# JUP Junction plakoglobin, Oryctolagus cuniculus

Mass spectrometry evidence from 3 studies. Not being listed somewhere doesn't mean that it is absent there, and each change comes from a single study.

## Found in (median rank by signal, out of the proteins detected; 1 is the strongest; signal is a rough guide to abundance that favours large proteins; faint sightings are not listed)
- heart left ventricle [no. 270 of 4300 (1 study)]
- seminal plasma [no. 130 of 460 (1 study)]
- liver (Oryctolagus cuniculus with Rabbit haemorrhagic disease virus) [no. 520 of 1200 (1 study)]
- liver [no. 520 of 1100 (1 study)]